Peptidase M14 carboxypeptidase A domain-containing protein (PA3054) in Pseudomonas aeruginosa

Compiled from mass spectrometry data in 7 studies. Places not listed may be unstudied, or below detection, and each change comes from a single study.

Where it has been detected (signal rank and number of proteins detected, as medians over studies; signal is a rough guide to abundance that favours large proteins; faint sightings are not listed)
  cultured cells (Pseudomonas aeruginosa with Pseudomonas phage WCHPA-P1); #840 of 3400 (1 study)
  cultured cells (Pseudomonas aeruginosa with Pseudomonas phage phiKZ); #1900 of 3300 (1 study)
  cultured cells; #2100 of 3800 (5 studies, 700 to 2600)

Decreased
  Pseudomonas aeruginosa clinical isolate LESB58 grown in cation-adjusted Mueller-Hinton broth | carbenicillin (4 h) vs untreated 4 h control | 2-fold (n=4)
  Pseudomonas aeruginosa clinical isolate LESB58 grown in cation-adjusted Mueller-Hinton broth | piperacillin (4 h) vs untreated 4 h control | 2.9-fold (n=4)